Title: MRPS34 (Mitochondrial ribosomal protein S34) in Sus scrofa [A0A287AVS9]

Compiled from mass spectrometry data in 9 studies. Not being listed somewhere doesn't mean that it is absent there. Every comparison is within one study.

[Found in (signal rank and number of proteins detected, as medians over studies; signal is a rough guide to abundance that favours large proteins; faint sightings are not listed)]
• anterior pituitary cells: #1300 of 6400 (1 study)
• left ventricle: #1300 of 5000 (1 study)
• right ventricle: #1500 of 5000 (1 study)
• pancreatic ductal organoids: #2300 of 8300 (1 study)
• right atrium: #1900 of 5200 (1 study)
• left atrium: #2000 of 5200 (1 study)
• heart: #1400 of 2400 (1 study)
• granulosa cells: #2600 of 4300 (1 study)
• proximal colon: #2300 of 3500 (1 study)
• pancreas: #3400 of 6500 (2 studies, 3300 to 3600)
• liver: #3700 of 5600 (1 study)